== Aedes aegypti 60S ribosomal protein L35 (5566772) ==

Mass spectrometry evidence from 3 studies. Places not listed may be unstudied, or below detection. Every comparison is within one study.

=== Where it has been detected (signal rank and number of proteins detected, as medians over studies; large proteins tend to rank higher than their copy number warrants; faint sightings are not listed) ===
Aag-2 cells (Aedes aegypti with Chikungunya virus)	rank 62 of 1300 (1 study)
Aag-2 cells	rank 74 of 1400 (1 study)
larva	rank 170 of 860 (1 study)
adult female	rank 280 of 450 (1 study)
testis (Aedes aegypti with Wolbachia pipientis)	rank 1100 of 2400 (1 study)